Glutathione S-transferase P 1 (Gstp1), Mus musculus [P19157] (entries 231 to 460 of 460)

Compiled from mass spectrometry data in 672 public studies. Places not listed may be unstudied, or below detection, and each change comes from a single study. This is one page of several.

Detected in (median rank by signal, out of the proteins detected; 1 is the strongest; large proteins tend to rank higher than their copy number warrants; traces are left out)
BMA3.1A7 cells [#1200 of 5500 (1 study)]
bone marrow neutrophils [#1100 of 3700 (2 studies, 750 to 1400)]
lineage-negative bone marrow cells [#1200 of 4000 (1 study)]
MEF cells [#1400 of 5100 (1 study)]
prefrontal cortex [#1400 of 5500 (2 studies, 380 to 2400)]
bone marrow inflammatory monocytes [#1600 of 6700 (1 study)]
feces [#620 of 990 (1 study)]
forebrain excitatory neurons [#1400 of 4700 (1 study)]
nucleus pulposus [#1300 of 4300 (1 study)]
dorsal root ganglion macrophages [#910 of 1900 (1 study)]
neural progenitor cells [#1400 of 4000 (2 studies, 490 to 2200)]
B cells [#1800 of 7000 (2 studies, 310 to 3300)]
colon epithelium (Mus musculus with Citrobacter rodentium) [#1800 of 6300 (1 study)]
B16-F10 cells [#2200 of 7400 (1 study)]
MH22a cells [#2100 of 6300 (1 study)]
KPK cells [#1700 of 3700 (1 study)]
Th17 cells [#1900 of 4600 (2 studies, 370 to 3500)]
IMG microglial cells [#2500 of 7700 (2 studies, 1800 to 3300)]
immortalized bone marrow-derived macrophages [#1900 of 4400 (3 studies, 450 to 2200)]
macrophages [#2200 of 5500 (2 studies, 2000 to 2400)]
Hoxb8-FL cells [#1500 of 2600 (1 study)]
femur [#2000 of 3700 (2 studies, 270 to 3700)]
cerebral microvessels [#1600 of 2300 (1 study)]
forearm bone [#3200 of 6400 (1 study)]
KP-1 cells [#2500 of 3600 (1 study)]
RAW264.7 cells [#3200 of 5300 (3 studies, 2900 to 3600)]
podocytes [#4300 of 7400 (1 study)]
pelvis [#4000 of 6100 (1 study)]

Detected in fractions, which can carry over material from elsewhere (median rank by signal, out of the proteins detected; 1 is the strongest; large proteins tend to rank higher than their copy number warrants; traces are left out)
liver, post-nuclear supernatant [#11 of 3800 (1 study)]
liver, membranes [#18 of 3500 (1 study)]
cancer-associated fibroblasts, culture medium [#20 of 3400 (1 study)]
MC38 cells, culture medium [#23 of 1800 (1 study)]
hippocampus, cytosol [#55 of 7800 (1 study)]
cerebral cortex, cytosol [#63 of 8200 (1 study)]
liver, nuclear extract [#69 of 6500 (1 study)]
lung, nuclear extract [#90 of 7400 (1 study)]
kidney, nuclear extract [#89 of 7200 (1 study)]
hippocampus, soluble fraction [#44 of 1500 (1 study)]
mesothelial cells, cytosol [#81 of 4200 (1 study)]
striatum, extracellular vesicles [#45 of 790 (1 study)]
liver, cytoplasm [#140 of 6600 (1 study)]
E0771 LM2 cells, plasma membrane [#120 of 3300 (1 study)]
retina photoreceptor segments, photoreceptor segments [#120 of 3000 (1 study)]
C2C12 cells, cytoplasm [#190 of 6900 (1 study)]
triceps brachii muscle, soluble fraction [#61 of 720 (1 study)]
small intestine, extracellular vesicles [#74 of 900 (1 study)]
kidney, decellularized extracellular matrix [#27 of 110 (1 study)]
skeletal muscle, cytosol [#100 of 1500 (1 study)]
dental epithelium, nucleus [#120 of 2000 (1 study)]
Renca cells, extracellular vesicles [#82 of 840 (1 study)]
lens, cytoskeleton [#40 of 200 (1 study)]
brain microvessels, microvascular fragments [#280 of 9100 (1 study)]
small intestinal epithelial cells, cytosol [#220 of 4900 (1 study)]
fibroblasts, culture medium [#140 of 1900 (2 studies, 55 to 220)]
skeletal muscle, soluble fraction [#180 of 3100 (1 study)]
striatum, synaptosomes [#220 of 4300 (2 studies, 81 to 360)]
intestinal organoids, mitochondria [#180 of 2700 (1 study)]
brain, myelin [#82 of 530 (2 studies, 66 to 98)]
lens, membranes [#66 of 330 (1 study)]
retina outer nuclear layer, outer nuclear layer [#210 of 3200 (1 study)]
brain, synaptic vesicles [#230 of 3100 (1 study)]
hippocampus, synaptosomes [#290 of 4800 (5 studies, 140 to 980)]
B16-F10 cells, extracellular vesicles [#160 of 1400 (2 studies, 160 to 170)]
bone marrow, cytoplasm [#390 of 7300 (1 study)]
liver, mitochondria [#230 of 2400 (3 studies, 80 to 540)]
embryonic stem cells, nucleus [#300 of 4200 (1 study)]
mesothelial cells, membranes [#370 of 6000 (1 study)]
B16-F1 cells, extracellular vesicles [#180 of 1500 (1 study)]
brain and spinal cord, myelin [#340 of 4400 (1 study)]
liver, extracellular matrix [#280 of 2800 (1 study)]
lung, extracellular vesicles [#330 of 3600 (1 study)]
B16-F1R2 cells, extracellular vesicles [#230 of 1500 (1 study)]
dermal microvascular endothelial cells, extracellular vesicles [#340 of 3300 (1 study)]
C2C12 myotubes, culture medium [#210 of 1200 (1 study)]
Melan-A cells, extracellular vesicles [#170 of 830 (1 study)]
striatum, synaptic membranes [#350 of 3000 (1 study)]
spinal cord, insoluble fraction [#400 of 3800 (1 study)]
iKras PDAC cells, OOPS organic phase [#340 of 2600 (1 study)]
brain endothelial cells, culture medium [#300 of 2000 (1 study)]
TKE2 cells, extracellular vesicles [#240 of 1200 (1 study)]
4T1 cells, extracellular vesicles [#240 of 1100 (1 study)]
cerebral cortex, synaptosomes [#580 of 6400 (2 studies, 120 to 1000)]
primary hepatocytes, insoluble fraction [#340 of 2200 (1 study)]
hepatic stellate cells, cytosol [#410 of 3100 (1 study)]
cultured cancer cell lines, extracellular vesicles [#280 of 1400 (1 study)]
gonadal white adipocytes, culture medium [#640 of 6900 (1 study)]
cortical cultures, culture medium [#390 of 2500 (1 study)]
cortical cultures, culture medium (Mus musculus with Human alphaherpesvirus 1) [#400 of 2600 (1 study)]
early differentiated embryonic stem cells, chromatin [#530 of 4200 (1 study)]
blood serum, VLDL [#260 of 960 (1 study)]
sciatic nerve, myelin [#270 of 1000 (1 study)]
primary myoblasts, cytoplasm [#560 of 3800 (1 study)]
brain endothelial cells, extracellular vesicles [#640 of 4900 (1 study)]
retina, membranes [#610 of 4200 (1 study)]
pancreas, soluble fraction [#610 of 4000 (1 study)]
epiblast stem cells, chromatin [#630 of 4000 (1 study)]
cortical neuron soma, soma [#780 of 5800 (1 study)]
T-cell blasts, T-cell immunological synaptosomes [#590 of 3300 (1 study)]
tail tendon, soluble fraction [#550 of 2600 (1 study)]
MH-S cells, extracellular vesicles [#720 of 4300 (1 study)]
striatum synaptosomes, synaptosomes [#560 of 2500 (1 study)]
stem cells, chromatin [#760 of 4300 (1 study)]
T-cell blasts, exosomes [#680 of 3500 (1 study)]
brain, membranes [#780 of 4000 (2 studies, 300 to 1300)]
small intestinal epithelial cells, membranes [#1000 of 6400 (1 study)]
gastrocnemius muscle, soluble fraction [#950 of 4300 (1 study)]
primary hepatocytes, culture medium [#830 of 2900 (1 study)]
embryonic stem cells, chromatin [#1700 of 7900 (1 study)]
bone marrow neutrophils, neutrophil extracellular traps [#1300 of 4600 (1 study)]
cortical neuron neurites, neurites [#1400 of 4500 (1 study)]
bone marrow, membranes [#2000 of 8500 (1 study)]

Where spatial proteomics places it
cytosol [E14TG2a cells]
cytoplasm [liver]

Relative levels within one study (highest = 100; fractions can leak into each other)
liver 100, skeletal muscle 17, heart 14, cerebellum 12, down to kidney 12
liver 100, kidney 15, brain 10
skeletal muscle 100, muscle-tendon junction 83, tendon 49
liver 100, brain 10, kidney 9
liver 100, skeletal muscle 24, heart 17, stomach 15, down to small intestine 4
dorsal spinal cord 100, sciatic nerve 97, paw skin 35, dorsal root ganglion 29
fractions of neural stem cells: cytosol 100, whole 48, nucleus 7
rod photoreceptors 100, cone photoreceptors 69, retina 26
fractions of 4T1 cells: large extracellular vesicles 100, 2800 g pellet 72, small extracellular vesicles 57, blebbisomes 53, down to motile vesicles 49

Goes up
Candida albicans infection vs naive, in wild-type mice — blood plasma of C57BL/6J wild-type mice — 3.3× (n=6)
yeast infection (72 h) vs naive, in wild-type mice — blood plasma of 8-week-old C57BL/6J wild-type mice — 3.3× (n=6)
5 days after Trypanosoma brucei brucei infection vs before infection, in control Black mice — blood plasma of C57BL/6 (Black) mice — 3.7× (n=4)
5 days after Trypanosoma brucei brucei infection vs before infection, in haptoglobin-knockout mice — blood plasma of haptoglobin-knockout mice — 2.6× (n=4)
4 weeks vs 1 week of age — brain of C57BL/6J mice — 1.7× (n=9)
day 3 vs day 0 of reprogramming, CYLD-deficient — mouse embryonic fibroblasts and early iPSC colonies during reprogramming with Yamanaka factors — 1.6× (n=3)
epiblast-like cells (48 h differentiation) vs naive embryonic stem cells, both wild type — epiblast-like cells differentiated for 48 h from mouse J1 embryonic stem cells vs naive mouse J1 embryonic stem cells cultured in 2i/LIF — 1.7× (n=3)
48 h vs 0 h — mouse embryonic stem cell-derived gastruloids — 2.1× (n=3)
72 h vs 0 h — mouse embryonic stem cell-derived gastruloids — 1.8× (n=3)
medium from Atg7 knockout adipocytes vs medium from wild type adipocytes, both on high-fat diet — medium conditioned for 24 h by gonadal white adipose tissue adipocytes from high-fat-diet-fed mice — 3.1× (n=4)
differentiated enterocyte-like state (Wnt inhibition with IWP-2) vs crypt-like state (Wnt stimulation with CHIR99021) — mini-gut organoids grown from mouse Lgr5+ intestinal stem cells in Matrigel — 2.5× (n=3)
differentiated (Wnt inhibition, IWP-2) vs crypt-like (Wnt stimulation, CHIR99021) — mini-gut organoids grown in Matrigel from mouse Lgr5+ intestinal stem cells — 2.5× (n=3)
4 weeks vs 1 week of age — kidney of C57BL/6J mice — 1.9× (n=10)
postnatal day 1 vs embryonic day 15.5, wild type — whole lenses of postnatal day 1 C57BL/6J mice vs whole lenses of embryonic day 15.5 C57BL/6J mice — 1.7× (n=3)
NPLC0393 vs no NPLC0393, both with CCl4 — liver of male C57BL/6 mice — 2.7× (n=3)
hepatocyte Tsc1 knockout with RagA GTP vs wild type — livers of adult female mice after 24 h fasting — 1.9× (n=4)
Suox knockout vs wild type — liver of mice — 1.8× (n=5)
ACE2 knockout vs wild type — liver of adult mice — 1.4× (n=4)
Neisseria OMVs (50 µg/mL, 24 h) vs PBS — mouse macrophages in culture — 1.6× (n=3)
IL-4 and IL-33 vs untreated — cultured primary mouse mast cells — 1.5× (n=4)
IgE, IL-4 and IL-33 vs untreated — cultured primary mouse mast cells — 2.3× (n=4)
postnatal day 5 vs day 2 — oocytes isolated from mouse ovaries — 2.9× (n=6)
postnatal day 21 vs day 15 — oocytes isolated from mouse ovaries — 2× (n=6)
beta-cell Atg7 knockout vs littermate control — islets of Langerhans from young adult mice — 1.3× (n=3)

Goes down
low-quality vs standard-quality feeder layer, medium at 6 h — conditioned medium of lethally irradiated mouse 3T3-J2 fibroblast feeder cells — 2.3× (n=3)
low-quality vs standard-quality feeder layer, medium at 16 h — conditioned medium of lethally irradiated mouse 3T3-J2 fibroblast feeder cells — 1.5× (n=3)
angiotensin II infusion vs saline — aorta segments of adult male Apoe-/- mice — 2× (n=48)
angiotensin II infusion vs saline — aorta segments of adult male Ldlr-/- mice — 1.8× (n=48)
high-fat diet vs regular chow diet, 6 months — aorta of Ldlr-deficient mice — 1.6× (n=4)
activated vs naive — primary B cells from mouse lymph nodes — 1.6× (n=3)
anti-CD40 + IL-4 (40 h) vs naive — B cells purified from lymph nodes of adult C57BL/6 mice — 2.3× (n=3)
anti-IgM (40 h) vs naive — B cells purified from lymph nodes of adult C57BL/6 mice — 2.4× (n=3)
anti-IgM + anti-CD40 (40 h) vs naive — B cells purified from lymph nodes of adult C57BL/6 mice — 2.8× (n=3)
anti-IgM + anti-CD40 + IL-4 (40 h) vs naive — B cells purified from lymph nodes of adult C57BL/6 mice — 2.8× (n=3)
anti-IgM + IL-4 (40 h) vs naive — B cells purified from lymph nodes of adult C57BL/6 mice — 2.8× (n=3)
blastocyst vs full-grown oocyte — blastocysts from C57BL/6J female x PWK/PhJ male mice, cultured in vitro from 8-cell embryos vs full-grown oocytes of C57BL/6J female mice — 2.3× (n=2)
Compound 27 Elovl1 inhibitor (7 days) vs vehicle — membrane fraction of bone marrow cells from INR leukemic mice co-cultured with bone marrow endothelial cells — 1.7× (n=3)
LPS (48 h) vs unchallenged, mannose receptor knockout mice — bronchoalveolar lavage fluid of mice — 6.1×
12 weeks high-fat diet vs chow diet, in wild type — brown adipose tissue of mice — 1.4× (n=4)
CD3/CD28 activation for 48 h vs non-stimulated, empty vector — primary CD4+ T cells from mice transduced with an empty vector — 1.5× (n=4)
CD3/CD28 stimulation for 48 h vs not stimulated, Foxk1 knockout — CD8+ T cells from wild-type mice — 2.8× (n=4)
wild-type C. rodentium-attached cells (6 dpi) vs uninfected — EpCAM+ colonic epithelial cells sorted from distal colon of C57BL/6 mice — 3× (n=3)
CRM12 C. rodentium-attached cells (6 dpi) vs uninfected — EpCAM+ colonic epithelial cells sorted from distal colon of C57BL/6 mice — 2.7× (n=3)
CYLD-deficient vs wild-type, day 3 of reprogramming — mouse embryonic fibroblasts and early iPSC colonies during reprogramming with Yamanaka factors — 2.3× (n=3)
CYLD-deficient vs wild-type, day 4 of reprogramming — mouse embryonic fibroblasts and early iPSC colonies during reprogramming with Yamanaka factors — 2.3× (n=3)
serum/LIF steady state vs 2iL ground state — mouse E14Tg2a embryonic stem cells — 3.9× (n=3)
2iL to serum/LIF for 1 day vs 2iL — mouse E14Tg2a embryonic stem cells — 1.6× (n=3)
2iL to serum/LIF for 7 days vs 2iL — mouse E14Tg2a embryonic stem cells — 1.7× (n=3)
XO vs XX wild type — female 1.8 XX mouse embryonic stem cells — 1.5× (n=6)
NOD vs B6 strain background — mouse embryonic stem cell lines cultured in 2i medium without feeders — 1.4× (n=9)
COX10 knockout vs wild type — gastrocnemius muscle of adult male mice — 2× (n=3)
LPS (6 h) vs untreated — immortalized mouse macrophages (wild type) — 2.2× (n=3)
LPS (24 h) vs untreated — immortalized mouse macrophages (wild type) — 2.5× (n=3)
LPS (6 h) vs untreated, in MARCKS knockout cells — immortalized mouse macrophages with CRISPR MARCKS knockout — 2.1× (n=3)
LPS (24 h) vs untreated, in MARCKS knockout cells — immortalized mouse macrophages with CRISPR MARCKS knockout — 2.9× (n=3)
wild-type Citrobacter rodentium infection vs uninfected — intestinal epithelial cells isolated from the colon of mice — 1.9× (n=2)
K6W-Ub transgenic vs wild type, at postnatal day 1 — whole lenses of postnatal day 1 C57BL/6J mice — 1.3× (n=3)
DEN-induced tumor vs saline-treated liver — mitochondria isolated from liver of adult C3H/HeJ mice — 2× (n=8)
DEN-induced tumor vs nontumor tissue of DEN-treated mice — mitochondria isolated from liver of adult C3H/HeJ mice — 2.5× (n=9)
Apc/Smad4 intestinal cancer cachexia vs wild-type littermates, males — liver of C57BL/6N-background mice — 1.9× (n=2)
SEKI melanoma xenograft cachexia vs tumour-free controls, males — liver of BALB/c nude mice — 3× (n=2)
CDAHFD vs regular chow — liver of mice — 1.9× (n=6)
CCl4 vs olive oil control — liver of male C57BL/6 mice — 2.3× (n=3)
MYC-driven hepatocellular carcinoma (MYC on) vs normal liver (MYC off) — liver of LAP-tTA/tetO-MYC mice — 8.3× (n=9)
high-fat diet vs chow diet, both vehicle-treated — liver tissue of adult male C57BL/6N mice on a high-fat diet vs liver tissue of adult male C57BL/6N mice on a chow diet — 2.8× (n=3)
high-fat diet vs normal chow diet — liver of adult male C57BL/6J mice — 2.9× (n=2)
advanced NASH (fibrotic) vs normal — liver of mice — 3× (n=8)
high-fat diet vs regular chow diet, 3 months — liver of Ldlr-deficient mice — 2.2× (n=6)
high-fat diet vs regular chow diet, 6 months — liver of Ldlr-deficient mice — 2.5× (n=6)
liver-specific Lonp1 knockout vs wild type — liver of mice — 2.4× (n=3)
old (19-21 months) vs young adult (3-4 months) — liver of mice — 1.8× (n=5)
C26 tumour-bearing cachexia vs PBS control, both vehicle-treated — liver of adult male CD2F1 mice — 2.1× (n=4)
high-fat diet vs low-fat diet — liver of mice — 1.9× (n=5)
high-fat diet vs normal chow diet — liver of mice — 1.8× (n=8)
osmotic stress (sucrose 450 mosm/L, 24 h) vs control medium, both mock transfected — mouse embryonic fibroblast (MEF) cells — 1.6× (n=5)
osmotic stress (sucrose 450 mosm/L, 24 h) vs control medium, both Bpgm knockdown — mouse embryonic fibroblast (MEF) cells — 2.2× (n=5)
24 h activation with anti-CD3/CD28 vs resting, young mice — naive CD4+ T cells purified from spleens of mice — 1.8× (n=3)
IFN-γ and LPS (24 h) vs untreated — mouse RAW264.7 macrophage cell line — 2.1× (n=3, technical repeats)
Pkp2 conditional knockout vs control — right ventricle of mice — 1.3× (n=5)
high-fat diet, L-NAME and chronic hypoxia vs standard chow diet — right ventricle of adult mice — 1.5× (n=4)
skin incision vs sham — skin of mice — 1.6× (n=3)

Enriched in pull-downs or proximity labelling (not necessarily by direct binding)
light irradiation (50 mA) vs 0 mA — biotin-labeled proteins enriched from mouse cerebellum after in vivo photo-proximity labeling with GRID2 nanobody Nb381-DBF and labeling reagent 2 — 2.7× (n=2)
TRF2 ChIP vs IgG ChIP — ChIP pull-downs of crosslinked chromatin from mouse R1E embryonic stem cells — 2.4× (n=4)
APEX2 labeling vs APEX2-negative control — streptavidin pull-downs from medial forebrain bundle of adult mice with APEX2 expressed in dopaminergic neurons — 3.4× (n=4)
APEX2-CCNF biotinylation with biotin-phenol vs without biotin-phenol — streptavidin pull-downs from mouse N2a cells stably expressing myc-APEX2-CCNF — 7.5× (n=3)
TMEM192-3xHA anti-HA LysoIP vs untagged background, cells expressing human APOE3 — anti-HA lysosome immunoprecipitates from mouse Neuro-2a neuroblastoma cells — 15× (n=3)

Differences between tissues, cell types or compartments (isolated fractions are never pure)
MoVes vs large EVs — extracellular vesicles from mouse 4T1 breast cancer cells — 2.3× lower (n=3)
brain capillary fraction vs whole brain lysate — Mus musculus — 5.9× lower (n=4)
cerebellum vs hippocampus, males — Mus musculus synaptic membranes — 2.1× higher (n=4)
GFP-positive interneurons vs GFP-negative cells, both sham — Mus musculus — 1.5× lower (n=6)
dorsal spinal cord vs dorsal root ganglia — Mus musculus — 3.4× higher (n=6)
BFP-positive vs reporter-negative cells — FACS-sorted cells from mouse embryonic stem cell-derived gastruloids — 3.9× higher (n=3)
kidney vs brain — Mus musculus — 1.4× higher (n=2)
kidney vs liver, ZT7 — Mus musculus nuclear extract — 2.8× lower (n=3)
kidney vs liver, ZT10 — Mus musculus nuclear extract — 4.9× lower (n=3)
liver vs kidney — Mus musculus — 8.5× higher (n=4)
liver vs brain — Mus musculus — 9.7× higher (n=2)
liver vs brain — Mus musculus — 10× higher (n=2)
lung vs liver, ZT10 — Mus musculus nuclear extract — 3.2× lower (n=3)
nucleus vs whole cell input — mouse neural stem cells — 7.3× lower (n=4)
nucleus vs cytosol — mouse neural stem cells — 15× lower (n=4)
pDC vs cDC2 — Mus musculus — 4.6× higher (n=4)
outer nuclear layer vs photoreceptor segments, in control mice — Mus musculus — 2× lower (n=6)
epithelial cell-enriched fraction vs whole jejunum tissue — Mus musculus — 1.7× lower (n=9)
exosomes vs parental cell lysate — Mus musculus T-cell blasts — 29× lower (n=3)
tendon vs central muscle — soleus muscle of mice, dissected into parts — 2.1× lower (n=4)

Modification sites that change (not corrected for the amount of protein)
K103 ubiquitination (K-ε-GG remnant) (P19157): high-fat diet vs low-fat diet — liver of mice — 3.5× lower (n=5)
K128 ubiquitination (K-ε-GG remnant) (P19157): high-fat diet vs low-fat diet — liver of mice — 2.5× lower (n=5)